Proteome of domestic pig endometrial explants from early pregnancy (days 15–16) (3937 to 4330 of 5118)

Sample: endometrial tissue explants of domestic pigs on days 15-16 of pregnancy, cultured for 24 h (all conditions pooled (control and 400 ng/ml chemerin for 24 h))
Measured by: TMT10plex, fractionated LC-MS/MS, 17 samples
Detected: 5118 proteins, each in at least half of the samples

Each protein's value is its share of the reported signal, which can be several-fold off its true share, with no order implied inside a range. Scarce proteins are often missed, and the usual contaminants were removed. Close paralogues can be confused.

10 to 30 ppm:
AAAS – WD_REPEATS_REGION domain-containing protein [A0A5G2QP53]
AATF – Uncharacterized protein [A0A5G2Q8S9]
ABCC1 – Uncharacterized protein [A0A287B6A6]
ABHD11 – AB hydrolase-1 domain-containing protein [F1RJM8]
ACOT11 – Uncharacterized protein [A0A287B1V5]
ACSL4 – Long-chain-fatty-acid--CoA ligase 4 isoform X1 [A0A287BK93]
ACYP2 – Acylphosphatase-2 [P00819]
ADGRA2 – Uncharacterized protein [A0A5G2QS30]
ADRA2A – Alpha-2A adrenergic receptor [P18871]
AGAP1 – Uncharacterized protein [A0A287B1L4]
AGPAT1 – 1-acyl-sn-glycerol-3-phosphate acyltransferase [K7GP47]
AGPAT4 – PlsC domain-containing protein [D0G0C1]
AGTRAP – Uncharacterized protein [A0A5G2QVK6]
AIF1L – Uncharacterized protein [A0A287AKV5]
AKAP5 – WSK domain-containing protein [F1SA75]
ALKBH7 – 2OG-FeII_Oxy_2 domain-containing protein [A0A287BN10]
ANAPC2 – Anaphase-promoting complex subunit 2 [A0A287B7V1]
ANK2 – Uncharacterized protein [A0A287AUI5]
ANP32E – Uncharacterized protein [A0A287BKU9]
AP1G2 – GAE domain-containing protein [F1SS42]
AP1M1 – AP-1 complex subunit mu-1 [A0A287AHA6]
AP3M1 – AP-3 complex subunit mu-1 [F1SU34]
ApoN – Ovarian and testicular apolipoprotein N [Q68RU1]
APOR – Apolipoprotein R [Q03472]
ARHGEF37 – Rho guanine nucleotide exchange factor 37 isoform X1 [F1RL91]
ARID4A – ARID domain-containing protein [A0A5G2R8D1]
ARL13B – Uncharacterized protein [A0A5G2RJ40]
ARL15 – Uncharacterized protein [A0A5G2QV36]
ARSL – Sulfatase domain-containing protein [A0A5G2QBQ3]
ATAD1 – AAA domain-containing protein [F2Z5H2]
ATF2 – Cyclic AMP-dependent transcription factor ATF-2 [A0A287BMH5]
ATG16L1 – Autophagy-related protein 16-1 isoform 2 [A0A287BG82]
ATP6V0A2 – V-type proton ATPase subunit a [F1RFL9]
ATP6V1C2 – V-type proton ATPase subunit C [A0A287B7P0]
ATP9B – Phospholipid-transporting ATPase [F1SNQ0]
AUH – Uncharacterized protein [A0A5G2RD00]
AVEN – Uncharacterized protein [A0A287ANF5]
AVL9 – UDENN domain-containing protein [A0A5G2RBH1]
B3GLCT – Uncharacterized protein [A0A5G2QJQ2]
B4GALT4 – Beta-1,4-galactosyltransferase 4 [F1SPA3]
BABAM2 – BRCA1-A complex subunit BRE [A0A287BEJ2]
BAIAP2 – Brain-specific angiogenesis inhibitor 1-associated protein 2 [A0A5G2QHH7]
BAZ1A – Uncharacterized protein [F1SHI5]
BID – BH3-interacting domain death agonist [Q4JHS0]
BORCS6 – BLOC-1-related complex subunit 6 [I3L825]
BRD3 – Bromodomain containing 3 [A0A480YGR8]
BRD7 – Bromo domain-containing protein [I3L640]
C2H11orf68 – UPF0696 protein C11orf68 isoform 2 [F1RU27]
C5 – Complement C5a anaphylatoxin [A0A287AWP8]
C5H12orf75 – Chromosome 5 C12orf75 homolog [A0A287APY4]
C8G – Lipocln_cytosolic_FA-bd_dom domain-containing protein [F6PYG1]
CAB39L – Uncharacterized protein [A0A286ZRA7]
CALHM5 – Calcium homeostasis modulator protein 5 [A0A286ZV34]
CAMK2G – Calcium/calmodulin-dependent protein kinase [F6QB46]
CAPN5 – Calpain catalytic domain-containing protein [F1SUK6]
CASP9 – Uncharacterized protein [F1SUV9]
CBLL1 – RING-type E3 ubiquitin transferase [A0A287AIN4]
CCDC13 – Uncharacterized protein [A0A5G2QYL6]
CCDC88A – Uncharacterized protein [A0A287BNN0]
CCDC88C – Uncharacterized protein [A0A287BB73]
CD61 – Integrin beta [Q95JH1]
CDH6 – Uncharacterized protein [F1SP42]
CDS1 – Phosphatidate cytidylyltransferase [A0A5G2QL26]
CEACAM1 – Carcinoembryonic antigen-related cell adhesion molecule 5 isoform X2 [A0A286ZYT5]
CEBPB – CCAAT/enhancer-binding protein [E5Q8C6]
CEP170 – FHA domain-containing protein [A0A287AIA1]
CEP41 – Centrosomal protein of 41 kDa isoform 1 [F1SND9]
CIAO2B – Mitotic spindle-associated MMXD complex subunit MIP18 [A0A286ZVK9]
CLDN3 – Claudin [A0A5G2QJG3]
CLNS1A – Chloride channel, nucleotide sensitive 1A [A0A5G2QRJ6]
CLPTM1L – Cleft lip and palate transmembrane protein 1-like protein [A0A5G2R0D1]
CMIP – Uncharacterized protein [F1S474]
CMTM3 – MARVEL domain-containing protein [A0A286ZUV4]
CNNM3 – Uncharacterized protein [A0A287A4N8]
CNNM4 – Uncharacterized protein [F1STC6]
CNOT10 – CCR4-NOT transcription complex subunit 10 [A0A286ZUN1]
CNOT2 – NOT2_3_5 domain-containing protein [A0A286ZPB3]
COG5 – Conserved oligomeric Golgi complex subunit 5 [A0A5G2R249]
COMMD3 – COMM domain-containing protein 3 [F1RVH4]
COMMD6 – Uncharacterized protein [F1RHF1]
COP1 – Uncharacterized protein [A0A287AU34]
COX16 – Cytochrome c oxidase assembly protein COX16 homolog, mitochondrial [F1S4A8]
COX17 – Cytochrome c oxidase copper chaperone [P81045]
CPXM1 – F5/8 type C domain-containing protein [F1S8A0]
CRAT – Uncharacterized protein [A0A287AMX9]
CRLF3 – Fibronectin type-III domain-containing protein [A0A5G2QVN6]
CSGALNACT2 – Hexosyltransferase [A0A287BCZ3]
CSTF2T – Cleavage stimulation factor subunit 2 tau variant [F1SD01]
CWF19L1 – Uncharacterized protein [F1S8V2]
CXADR – Uncharacterized protein [A0A286ZRH9]
CYGB – GLOBIN domain-containing protein [F1RWP3]
CYP27A1 – Sterol 26-hydroxylase, mitochondrial [F1SRX1]
CYP51A1 – Lanosterol 14-alpha demethylase [O46420]
DAPK1 – Uncharacterized protein [A0A287BKV4]
DCP1A – mRNA-decapping enzyme 1A [I3LHS8]
DDX50 – RNA helicase [F1SUG8]
DGKZ – Diacylglycerol kinase [A0A287APA4]
DHRS3 – Uncharacterized protein [A0A5G2QWF2]
DHTKD1 – Transket_pyr domain-containing protein [A0A287B5I8]
DLG3 – Uncharacterized protein [A0A5G2QMQ7]
DNAI2 – Dynein intermediate chain 2, axonemal isoform X2 [I3LLI7]
DRC7 – Uncharacterized protein [A0A5G2R6L9]
DTD2 – D-aminoacyl-tRNA deacylase [I3LU71]
DUSP12 – Protein-tyrosine-phosphatase [F1S1C7]
DVL2 – Uncharacterized protein [A0A287AJQ6]
DYNC2H1 – Uncharacterized protein [A0A5G2QCE4]
DYNLT1 – Dynein light chain Tctex-type 1 [B8Y650]
ECM2 – Uncharacterized protein [A0A5G2QP49]
EHD3 – EH domain-containing protein 3 [A0A287B1T2]
EMC3 – ER membrane protein complex subunit 3 [F1SQC6]
ENTPD5 – Uncharacterized protein [A0A287AM22]
ENY2 – Transcription and mRNA export factor ENY2 [A0A286ZK95]
EOGT – Uncharacterized protein [A0A5G2R2G1]
EPB42 – TGc domain-containing protein [A0A287BJX0]
EXOSC6 – RNase_PH domain-containing protein [F1S435]
EXOSC8 – Ribosomal RNA-processing protein 43 [F1RSQ6]
EXTL3 – Uncharacterized protein [F1RJQ6]
FAM171A1 – Uncharacterized protein [F1RW85]
FAM234A – Protein FAM234A isoform X1 [F1RGX2]
FBXO2 – Uncharacterized protein [A0A287BEJ9]
FBXO39 – TRAF-type domain-containing protein [F1RGN6]
FBXO4 – Uncharacterized protein [F1SMH5]
FCN1 – Ficolin-1 [Q29042]
FHOD1 – Uncharacterized protein [A0A287AKY9]
FLVCR2 – MFS domain-containing protein [I3LIC4]
FN3KRP – Protein-ribulosamine 3-kinase [F1RZZ3]
FNBP4 – Uncharacterized protein [A0A286ZYE8]
FNDC3B – Uncharacterized protein [A0A287AMQ3]
FOSL1 – BZIP domain-containing protein [A0A287BK33]
FUT11 – Alpha-(1,3)-fucosyltransferase [A0A287BIT3]
GABARAP – GABA type A receptor-associated protein [I3L7R5]
GAS6 – Uncharacterized protein [K7GQB9]
GBA2 – Non-lysosomal glucosylceramidase [F1STB6]
GCNT2 – Uncharacterized protein [A0A287A5Z0]
GGTA1 – N-acetyllactosaminide alpha-1,3-galactosyltransferase [P50127]
GLCE – Heparosan-N-sulfate-glucuronate 5-epimerase [F1SIU0]
GLE1 – GLE1-like protein [F1RR80]
GMPR – GMP reductase [A0A5G2R668]
GNAO1 – Guanine nucleotide-binding protein G(O) subunit alpha isoform b [A0A287A9G3]
GNB4 – Uncharacterized protein [A0A287A365]
GNPDA2 – Glucosamine-6-phosphate isomerase [A0A5G2R3B6]
GOLT1B – Uncharacterized protein [A0A5G2RA88]
GON7 – EKC/KEOPS complex subunit GON7 [P0C8B5]
GOSR1 – 28 kDa Golgi SNARE protein [A0A5G2QM89]
GPALPP1 – GPALPP motifs-containing protein 1 [F1RJZ4]
GPAT4 – PlsC domain-containing protein [A0A5G2R8T1]
GPN1 – GPN-loop GTPase [A0A5G2QXW2]
GPNMB – Transmembrane glycoprotein NMB isoform b [A0A287AME8]
GPRC5C – Uncharacterized protein [A0A286ZX63]
GPT – Alanine aminotransferase 1 [A0A287BQS6]
GRSF1 – Uncharacterized protein [F1RUP2]
GRWD1 – WD_REPEATS_REGION domain-containing protein [F1RL85]
GSDMD – Gasdermin-D [F1SEV7]
GTF3C4 – General transcription factor 3C polypeptide 4 [F1S0S8]
GTPBP1 – GTP-binding protein 1 [F1SNX7]
GYPC – Uncharacterized protein [A0A287B522]
HACD2 – Very-long-chain (3R)-3-hydroxyacyl-CoA dehydratase [A0A287AAP2]
HAX1 – HCLS1-associated protein X-1 [A0A5G2QFL7]
HDAC6 – Uncharacterized protein [A0A287AB47]
HEATR5B – Uncharacterized protein [A0A287BPP2]
HK3 – Hexokinase [K7GQ26]
HRC – Uncharacterized protein [A0A5G2QRX8]
HSF1 – Uncharacterized protein [F1RSM7]
HTRA2 – Uncharacterized protein [A0A5G2QM27]
IFT27 – Uncharacterized protein [A0A5G2R6H5]
IFT52 – ABC_transp_aux domain-containing protein [F1SDT5]
IGSF8 – Uncharacterized protein [A0A287ASW9]
ISCU – NifU_N domain-containing protein [A0A5G2RC21]
ITM2C – Integral membrane protein 2C [Q06AV4]
ITPK1 – Inositol 1,3,4-trisphosphate 5/6-kinase [B8XSJ6]
JPT1 – Uncharacterized protein [F1RVX2]
KBTBD11 – BTB domain-containing protein [I3LUX6]
KIF16B – Uncharacterized protein [F1SBI9]
L3HYPDH – Trans-3-hydroxy-L-proline dehydratase [A0A286ZTS1]
LAD1 – Uncharacterized protein [A0A287BSQ4]
LAMA1 – Uncharacterized protein [A0A287AG36]
LIG3 – DNA ligase [A0A5K1TXL4]
LIX1L – LIX1-like protein [I3LS88]
LOC100514323 – Uncharacterized protein [I3LUZ4]
LOC100621407 – Cytochrome P450 2J2 [A0A287BPQ5]
LOC102167522 – Uncharacterized protein [A0A5G2R965]
LOC110259265 – Uncharacterized protein [A0A287BIA5]
LOC641352 – Caspase-14 [I3LKS4]
LRP8 – Uncharacterized protein [A0A286ZZZ1]
LRRC1 – Uncharacterized protein [A0A5G2RA45]
LZTS2 – Leucine zipper putative tumor suppressor 2 [I3LT94]
MALSU1 – Uncharacterized protein [A0A287A7C5]
MAPK12 – Mitogen-activated protein kinase [A0A287ARU5]
MAPK14 – Mitogen-activated protein kinase 14 [F1RYA1]
MATN2 – Uncharacterized protein [A0A5G2QXT2]
MDN1 – Midasin [F1RY22]
MED22 – Mediator complex subunit 22 [A0A286ZVP6]
METTL7A – Methyltransf_11 domain-containing protein [A0A287A6C1]
METTL9 – Uncharacterized protein [I3LID3]
MICALL1 – Uncharacterized protein [F1SKN6]
MICOS13 – MICOS complex subunit MIC13 [A1XQR7]
MLH1 – DNA mismatch repair protein Mlh1 [I3LT92]
MPHOSPH10 – U3 small nucleolar ribonucleoprotein protein MPP10 [F1SNQ9]
MRGPRF – Mas-related G-protein coupled receptor member F isoform X1 [A0A287AYM9]
MRPL1 – Uncharacterized protein [F1RYS1]
MRPL22 – 39S ribosomal protein L22, mitochondrial [A0A5G2R3D6]
MRPS7 – 28S ribosomal protein S7, mitochondrial [A0A286ZJ25]
MST1R – Receptor protein-tyrosine kinase [I3LG23]
MTMR1 – Phosphatidylinositol-3,5-bisphosphate 3-phosphatase [A0A287BMT6]
MTMR3 – Phosphatidylinositol-3-phosphate phosphatase [A0A287BSV7]
MYD88 – Myeloid differentiation primary response protein MyD88 [A2TF48]
MYH3 – Uncharacterized protein [A0A5G2QYU9]
MYO10 – Uncharacterized protein [A0A5G2R728]
MYO5A – Uncharacterized protein [F1RZD2]
NAA35 – N-alpha-acetyltransferase 35, NatC auxiliary subunit [A0A5G2R868]
NBN – Nibrin [A0A287BL64]
NDUFA9 – Epimerase domain-containing protein [A0A287AE88]
NDUFS6 – NADH dehydrogenase [ubiquinone] iron-sulfur protein 6, mitochondrial [F1S031]
NECAP1 – DUF1681 domain-containing protein [A0A286ZUQ6]
NECAP2 – DUF1681 domain-containing protein [A0A5G2QGC1]
NEDD4 – E3 ubiquitin-protein ligase [A0A286ZTS7]
NEK3 – Protein kinase domain-containing protein [F1RMD0]
NFKBIE – ANK_REP_REGION domain-containing protein [F1RQU0]
NIPBL – Nipped-B protein [A0A287A5W2]
NLE1 – Notchless protein homolog 1 [A0A5G2R2X4]
NLRX1 – NACHT domain-containing protein [A0A287BQG4]
NOL10 – Nucleolar protein 10 [A0A287ADA0]
NOL3 – CARD domain-containing protein [A0A5G2QL69]
NOL4L – Uncharacterized protein [A0A286ZWH8]
NR2C2AP – Nuclear receptor 2C2-associated protein [I3LF75]
NT5DC2 – Uncharacterized protein [A0A5G2QFN4]
NTPCR – Uncharacterized protein [A0A5G2RC86]
NUBP2 – Cytosolic Fe-S cluster assembly factor NUBP2 [F1RG29]
NUMB – Protein numb homolog [A0A287A1C6]
NUP35 – Nucleoporin NUP53 [A0A480QBL1]
OCRL – Phosphoinositide 5-phosphatase [K7GR29]
OGFOD3 – P4Hc domain-containing protein [I3LIQ1]
OSBPL11 – Oxysterol-binding protein [A0A5G2QB99]
OTUD4 – Ubiquitinyl hydrolase 1 [A0A286ZRE7]
OTULINL – Uncharacterized protein [A0A287AVS5]
PACS2 – Uncharacterized protein [A0A287BDR5]
PAPLN – Uncharacterized protein [F1S3J7]
PAPOLA – Poly(A) polymerase [F1SAQ7]
PARP9 – Uncharacterized protein [A0A287B544]
PATJ – Uncharacterized protein [A0A287AG82]
PBX1 – Homeobox domain-containing protein [A0A5G2Q778]
PCIF1 – Phosphorylated CTD-interacting factor 1 isoform X1 [F1SC59]
PCP4 – Uncharacterized protein [A0A286ZI58]
PDE3A – Phosphodiesterase [A0A5G2R2C0]
PDK3 – Protein-serine/threonine kinase [A0A5G2RN29]
PDP1 – PPM-type phosphatase domain-containing protein [F1RY43]
PES1 – Pescadillo homolog [A0A5G2RBM8]
PEX1 – Uncharacterized protein [I3LPI5]
PHKA2 – Phosphorylase b kinase regulatory subunit [A0A5G2R6P7]
PI4KB – Phosphatidylinositol 4-kinase beta isoform X7 [A0A287BA69]
PIGN – GPI ethanolamine phosphate transferase 1 [A0A5G2QYC9]
PIGT – Uncharacterized protein [A0A5G2R5K6]
PIN1 – Peptidyl-prolyl cis-trans isomerase [I3LLH5]
PIN4 – Peptidyl-prolyl cis-trans isomerase [A0A5G2QAJ6]
PKP4 – Uncharacterized protein [A0A286ZMB7]
PLCB1 – 1-phosphatidylinositol 4,5-bisphosphate phosphodiesterase [A0A480NCF5]
POGLUT2 – CAP10 domain-containing protein [F1RLQ5]
POLD2 – DNA polymerase delta subunit 2 [F1SSF8]
POLR1F – Uncharacterized protein [F1SC14]
PPIC – Peptidyl-prolyl cis-trans isomerase [A0A287AEA2]
PPOX – Protoporphyrinogen oxidase [F1S197]
PPP1CB – Serine/threonine-protein phosphatase PP1-beta catalytic subunit [P61292]
PPP1R10 – Serine/threonine-protein phosphatase 1 regulatory subunit 10 [Q767K9]
PPP1R3D – Protein phosphatase 1 regulatory subunit [F1RJ12]
PPP2R3A – Uncharacterized protein [A0A287AAK4]
PRKCI – Protein kinase C iota type [A0A286ZLS5]
PRNP – Major prion protein [P49927]
PSMG2 – Proteasome assembly chaperone 2 [A0A286ZXX4]
PTCD3 – Uncharacterized protein [A0A5G2QXM1]
PTDSS2 – L-serine-phosphatidylethanolamine phosphatidyltransferase [A0A287A041]
PTEN – Phosphatidylinositol-3,4,5-trisphosphate 3-phosphatase [A0A5G2QK45]
PTPRCAP – Uncharacterized protein [F1RUZ1]
RAB15 – Uncharacterized protein [A0A287A3W8]
RAB25 – Ras-related protein Rab-25 [A0A287BR95]
RAB27A – Ras-related protein Rab-27A [Q4LE85]
RAC3 – Uncharacterized protein [A0A287ATV4]
RALGAPA1 – Ral GTPase-activating protein subunit alpha-1 [I3LKM7]
RAP2C – Ras-related protein Rap-2 [I3LH60]
RASA1 – Uncharacterized protein [A0A5G2R9A8]
RASA4B – Uncharacterized protein [A0A287BT22]
RBBP5 – Uncharacterized protein [A0A5G2RL78]
RBM26 – Uncharacterized protein [A0A287B9Y9]
RBM42 – RNA-binding motif protein 42 [A0A5G2QJL0]
RDH10 – NADP-retinol dehydrogenase [A0A286ZUS8]
RECQL – ATP-dependent DNA helicase [A0A287BGJ9]
REM1 – GTP-binding protein [A0A5G2QZ23]
RFK – Riboflavin kinase [A0A287AGZ9]
RHBDF1 – Rhomboid domain-containing protein [F1RGZ3]
RHOT1 – Uncharacterized protein [A0A5G2R4R0]
RIT1 – Uncharacterized protein [I3LBP8]
RMND1 – DUF155 domain-containing protein [A0A287AVV0]
RNASEH2A – Ribonuclease [F1SDX8]
RNASET2 – Ribonuclease T2 [Q7M329]
RNF13 – RING-type domain-containing protein [I3LG86]
RNF25 – Uncharacterized protein [I3LCK8]
RNGTT – mRNA-capping enzyme [F1S0E4]
RPL18 – Large ribosomal subunit protein eL18 [Q95342]
RPL7A – 60S ribosomal protein L7a [A0A287BM53]
RPS24 – 40S ribosomal protein S24 [I3LJP6]
RPTOR – WD_REPEATS_REGION domain-containing protein [A0A5G2R6K8]
SAA2 – Serum amyloid A-2 protein [P0DSO0]
SCARB1 – Scavenger receptor class B member 1 [Q8SQC1]
SCYL2 – Protein kinase domain-containing protein [A0A287BR14]
SDC2 – Syndecan [A0A5G2QQ46]
SEMA4C – Uncharacterized protein [F1STD1]
SERINC1 – Uncharacterized protein [A0A286ZRW1]
SETX – Uncharacterized protein [A0A287A8P6]
SGF29 – SGF29 C-terminal domain-containing protein [A0A287AHX2]
SHPK – Sedoheptulokinase [F1RLI9]
SLAIN2 – Uncharacterized protein [A0A5G2QXA0]
SLC11A2 – Natural resistance-associated macrophage protein 1 [A0A287BLE8]
SLC25A20 – Uncharacterized protein [F1SKK1]
SLFN11 – Uncharacterized protein [A0A287A8K2]
SLU7 – Pre-mRNA-splicing factor SLU7 [F1RR54]
SMAD3 – Mothers against decapentaplegic homolog 3 [P84024]
SMARCD1 – SWIB domain-containing protein [A0A287BKY7]
SMC4 – Structural maintenance of chromosomes protein [A0A286ZWL6]
SMG1 – Uncharacterized protein [A0A5G2R683]
SP3 – Uncharacterized protein [A0A5G2R6N7]
SPECC1L – Cytospin-A [A0A286ZN90]
SPEN – Uncharacterized protein [A0A286ZJD3]
SPIN1 – Spindlin-1 [A0A286ZUJ2]
SPRYD7 – SPRY domain-containing protein [A0A287BFB2]
STAR – U6 snRNA-associated Sm-like protein LSm1 [A0A287B8U6]
STARD3NL – MENTAL domain-containing protein [E7EAU5]
STARD7 – StAR-related lipid transfer protein 7, mitochondrial [F1SU33]
STRIP1 – Striatin-interacting protein 1 [F1S614]
STX10 – t-SNARE coiled-coil homology domain-containing protein [A0A5G2R0V4]
STX1B – t-SNARE coiled-coil homology domain-containing protein [A0A5G2Q9K0]
STXBP6 – 60S ribosomal protein L32 [A0A286ZN84]
SUCO – SUN domain-containing protein [F1S7S5]
SUDS3 – Uncharacterized protein [A0A5G2QMB9]
SYT13 – Synaptotagmin-13 isoform 1 [A0A287AVR7]
TAF11 – TAFII28 domain-containing protein [F1RZ14]
TBC1D10A – TBC1 domain family member 10A isoform 2 [F1RFD6]
TBC1D23 – TBC1 domain family member 23 [A0A287A9E6]
TBC1D8B – Uncharacterized protein [K7GLS0]
TBL3 – Transducin beta-like protein 3 [A0A287ADD1]
TDRKH – Tudor domain-containing protein [A0A287AXQ7]
TEKT1 – Tektin [F1RGN9]
TERF1 – Telomeric repeat-binding factor [A0A287ALL2]
TFIP11 – Tuftelin-interacting protein 11 [Q06AK6]
TGFB1I1 – Transforming growth factor beta-1-induced transcript 1 protein [A0A287A5A2]
THOC3 – THO complex subunit 3 [F1S386]
TJAP1 – Uncharacterized protein [F1RRL4]
TM7SF2 – Uncharacterized protein [F1RQU7]
TMEM106B – Uncharacterized protein [A0A287B4J0]
TMEM259 – Uncharacterized protein [A0A5G2QXC6]
TMEM68 – Transmembrane protein 68 isoform X1 [A0A287BJK0]
TMTC3 – Dolichyl-phosphate-mannose--protein mannosyltransferase [F1SPX9]
TOMM5 – Mitochondrial import receptor subunit TOM5 [F1ST72]
TOR3A – AAA domain-containing protein [F1S6A3]
TOX – HMG box domain-containing protein [A0A286ZVR8]
TP53BP2 – Uncharacterized protein [F1S642]
TP53I3 – PKS_ER domain-containing protein [F1SDJ3]
TRANK1 – Uncharacterized protein [F1RRD4]
TRIP4 – ASCH domain-containing protein [A0A5G2RKY6]
TRMT2A – Uncharacterized protein [F1RHM9]
TSC22D4 – Uncharacterized protein [A0A5G2R4D6]
TSFM – Elongation factor Ts, mitochondrial [A0A5G2QFS9]
TSPAN3 – Tetraspanin [A0A5G2RIV0]
TTYH3 – Protein tweety homolog [F1RI78]
TUBGCP2 – Gamma-tubulin complex component [F1SCV1]
TXNL4A – Thioredoxin-like protein [A0A287A0V4]
UBE2Q1 – UBC core domain-containing protein [F1RGM7]
UBE4B – U-box domain-containing protein [I3LQG8]
UBL7 – Ubiquitin-like protein 7 [F1SIE4]
UBR5 – Uncharacterized protein [K7GNT3]
UCK2 – Uridine-cytidine kinase [A0A287AHH7]
UIMC1 – BRCA1-A complex subunit RAP80 [A0P8Z5]
UNC13D – Uncharacterized protein [A0A287AM91]
UPF2 – Uncharacterized protein [I3LUQ1]
UQCC1 – Uncharacterized protein [A0A5G2RF74]
USP6NL – Rab-GAP TBC domain-containing protein [F1RUN1]
VAMP5 – V-SNARE coiled-coil homology domain-containing protein [A0A5G2QSG0]
VCPIP1 – Ubiquitinyl hydrolase 1 [F1RTZ5]
VMP1 – Vacuole membrane protein 1 [A0A287B3W1]
VPS35L – VPS35 endosomal protein sorting factor-like [I3L667]
VPS39 – CNH domain-containing protein [F1SFK5]
VPS51 – Vacuolar protein sorting-associated protein 51 homolog [F1RQT6]
VTI1B – t-SNARE coiled-coil homology domain-containing protein [F1SA25]
WASHC4 – Uncharacterized protein [F1SG40]
WBP4 – WW domain-binding protein 4 [A0A287AP76]
WDFY3 – Uncharacterized protein [F1RW14]
WDR7 – Uncharacterized protein [A0A287BCP8]
WIPF2 – WH2 domain-containing protein [A0A287BIC0]
WIPI2 – WD repeat domain phosphoinositide-interacting protein 2 [A0A5G2QQV8]
WWC3 – Uncharacterized protein [A0A287BE64]
XRN1 – 5-3 exoribonuclease 1 [A0A5G2QSC5]
YIPF1 – Protein YIPF [A0A287ASC2]
YIPF3 – Protein YIPF3 [A0A286ZU85]
YTHDF3 – Uncharacterized protein [A0A287B6U9]
ZADH2 – Prostaglandin reductase 3 isoform 1 [A0A287A6F5]
ZNHIT2 – HIT-type domain-containing protein [F1RQU8]